Title: Danio rerio frmd8 (FERM domain-containing protein 8)

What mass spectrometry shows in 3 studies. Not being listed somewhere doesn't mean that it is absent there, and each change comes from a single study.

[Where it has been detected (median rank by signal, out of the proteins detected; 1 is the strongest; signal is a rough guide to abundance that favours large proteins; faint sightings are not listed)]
- larval trunk; rank 3900 of 6800 (1 study)
- ventricle; rank 3300 of 5000 (1 study)
- PAC2 cells; rank 3800 of 6400 (1 study)